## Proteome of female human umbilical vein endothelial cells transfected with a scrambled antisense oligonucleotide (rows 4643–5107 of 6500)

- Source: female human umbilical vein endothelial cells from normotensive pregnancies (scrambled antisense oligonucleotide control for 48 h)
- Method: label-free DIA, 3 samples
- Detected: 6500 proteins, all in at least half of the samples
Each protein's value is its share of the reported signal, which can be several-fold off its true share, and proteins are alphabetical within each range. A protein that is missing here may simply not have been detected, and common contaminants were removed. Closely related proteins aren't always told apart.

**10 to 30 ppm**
- ABCB10
- ABHD5
- ABHD6
- ABI2
- ADARB1
- ADGRF5
- AGPAT1
- AGPAT5
- AHCYL2
- AIRIM
- AKAP13
- AKR1C1
- AKR1C3
- AP1G2
- ARHGAP10
- ARHGAP23
- ARHGAP5
- ARHGEF18
- ARHGEF28
- ARMC10
- ARMH3
- ARVCF
- ASAH1
- ASB3
- ASB9
- ASRGL1
- ATG101
- ATG12
- ATP9A
- ATRAID
- BAZ1A
- BCAR3
- BLOC1S5
- BOD1
- BOD1L1
- BRD4
- BRD8
- BRD9
- BUD23
- C17orf75
- C2orf76
- C3orf38
- CALCOCO1
- CAMKK2
- CASP2
- CCDC137
- CCDC43
- CCDC71L
- CCP110
- CD63
- CD99L2
- CDCP1
- CDK5RAP1
- CEP131
- CEP192
- CFAP298
- CHAF1B
- CHCHD1
- CHCHD4
- CHD1
- CHM
- CHMP2B
- CHUK
- CKS1B
- CLCC1
- CLCN7
- CLDN5
- CLK3
- CLN6
- CLP1
- CMIP
- CNOT3
- CNOT4
- COA3
- COL13A1
- COL5A1
- COL6A2
- COL6A3
- COMMD6
- CRADD
- CREB1
- CRIM1
- CSNK1D
- CTDNEP1
- CTHRC1
- CTIF
- CYP27A1
- DCAKD
- DCBLD2
- DCUN1D3
- DDA1
- DDHD2
- DERL2
- DGUOK
- DHODH
- DNAJB2
- DNAJC5
- DNASE2
- DPF3
- DPP8
- DYNLT3
- EED
- EGLN1
- EHMT1
- EIF1AD
- ELF1
- ELL
- ELOA
- ERCC1
- FAAP100
- FAM120B
- FAM171A1
- FAM177A1
- FAM20B
- FANCI
- FARS2
- FBXO3
- FGD4
- FUCA2
- FYTTD1
- GALC
- GALT
- GATAD2B
- GCC2
- GDAP2
- GEMIN2
- GEMIN8
- GFM2
- GFOD2
- GGPS1
- GLA
- GLDC
- GNE
- GOLPH3L
- GORASP1
- GPN2
- GPR108
- GPSM1
- GRAMD1A
- GTF2A1
- GTF2H1
- GUSB
- HAUS3
- HDAC3
- HDDC3
- HEATR5A
- HELLS
- HEMK2
- HLTF
- HPDL
- HSF1
- HUS1
- IFRD1
- IFRD2
- IMPACT
- INTS15
- INTS7
- IQGAP3
- IRAK2
- IRAK4
- ITGA4
- ITSN2
- IVNS1ABP
- KATNA1
- KDM5C
- KEAP1
- KHDC4
- KHNYN
- KIAA0319L
- KIAA1671
- KIDINS220
- KIF13A
- KIF15
- KIFAP3
- KLC4
- KLF3
- KNOP1
- KPTN
- KRIT1
- KYAT1
- LEMD2
- LGALS8
- LIMD1
- LMO7
- LONP2
- LRP10
- LRRC20
- LUM
- LYRM2
- LYRM7
- LZTFL1
- MAGED1
- MAN2B2
- MANEA
- MANSC1
- MAP2K4
- MAP3K7
- MAP4K2
- MAPK12
- MBD2
- MBNL2
- MECR
- MED25
- MED27
- METTL16
- METTL5
- MFAP1
- MFGE8
- MFSD5
- MFSD8
- MGME1
- MGST3
- MICU1
- MKLN1
- MMAA
- MNAT1
- MORF4L2
- MPC2
- MPHOSPH8
- MRFAP1
- MRPS18C
- MSRB3
- MT-ND5
- MTHFS
- MYO10
- NAA20
- NACC1
- NADK2
- NAGPA
- NANP
- NAP1L5
- NAV3
- NCK2
- NCKIPSD
- NCOR2
- NDC80
- NDRG4
- NEGR1
- NENF
- NHERF1
- NIF3L1
- NKTR
- NME3
- NMNAT1
- NMRK1
- NPR2
- NR2C2AP
- NSD2
- NSMCE3
- NT5C
- NT5C3A
- NTAQ1
- NUDT16L1
- NUF2
- NUMBL
- NUSAP1
- ORC3
- ORMDL2
- OS9
- OTUD4
- OTUD5
- PALS1
- PAM16
- PANK2
- PANX1
- PCF11
- PDLIM3
- PDRG1
- PDSS2
- PEDS1
- PEX11B
- PHC2
- PHETA2
- PHF2
- PHKG2
- PHLDB2
- PIEZO1
- PIP4P1
- PKIA
- PKIG
- PLCD1
- PLEKHF2
- PNPLA4
- POGLUT2
- POLA1
- POLR2M
- POT1
- PPIG
- PPM1B
- PPP1R9B
- PPP2CA
- PPP3CB
- PPP6R1
- PRIM1
- PRKAB2
- PRKCD
- PRNP
- PTAR1
- PTGS1
- PTPN2
- PTS
- PTTG1IP
- PUS10
- QNG1
- RAB29
- RAB4B
- RALBP1
- RALGPS2
- RANBP10
- RBBP5
- RBM5
- RDH10
- RFC2
- RFC3
- RICTOR
- RINT1
- RIOK1
- RIT1
- RLIG1
- RNF20
- RNF40
- RPGR
- RPS6KA1
- RPUSD2
- RSL24D1
- RTF2
- SBF1
- SBF2
- SCD
- SETDB1
- SH3D19
- SHKBP1
- SHMT1
- SHROOM4
- SLC1A4
- SLC20A1
- SLC33A1
- SLC35E1
- SLC44A1
- SLC7A5
- SLC7A6OS
- SMAD2
- SMAP
- SMAP2
- SMC5
- SMG6
- SMG8
- SNX7
- SPG7
- SPTBN2
- SQLE
- SRGAP1
- SS18
- ST3GAL6
- ST6GALNAC3
- ST6GALNAC4
- STAG1
- STAMBP
- STEEP1
- STX6
- SULF2
- SUN1
- SYNM
- TAB2
- TACC3
- TAF9
- TANC2
- TAPBPL
- TBC1D17
- TBC1D22A
- TCEAL3
- TEFM
- TFB1M
- TGFBR2
- THG1L
- TIMMDC1
- TLK2
- TMCC3
- TMEM106B
- TMEM126A
- TMEM201
- TMEM209
- TMEM263
- TMLHE
- TNIK
- TOMM40
- TRAF7
- TRMU
- TRUB1
- TSEN2
- TSPAN9
- TTI1
- TTI2
- TTK
- TUT1
- TYW3
- UBL7
- UBP1
- UBR7
- ULK3
- UNC93B1
- URGCP
- USP28
- USP40
- UTP11
- UXT
- VIPAS39
- VTI1B
- VWA5A
- WAPL
- WDR33
- WDR37
- WDR41
- WDR59
- WDR73
- WDR91
- WDTC1
- WFS1
- WIPF1
- WIPF2
- XPC
- XPO6
- XYLT2
- YME1L1
- YTHDC1
- ZBTB8OS
- ZC3H18
- ZFTRAF1
- ZFYVE1
- ZMIZ1
- ZMYND8
- ZNF346
- ZNF512B
- ZNF654
- ZNHIT2

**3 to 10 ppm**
- ANKZF1
- BAZ2A
- BLOC1S3
- BUD13
- CEP43
- CHTF18
- CMTR2
- COG4
- CPTP
- CWC27
- DYM
- FOXP1
- FOXRED1
- GNPTG
- GPATCH4
- INPP5D
- INTS9
- ITGA1
- KBTBD2
- KLC2
- KLHL9
- MICU2
- NGDN
- PISD
- PPP3CC
- RABGAP1L
- RASSF2
- TRIM14
- YEATS4
- ZMYM4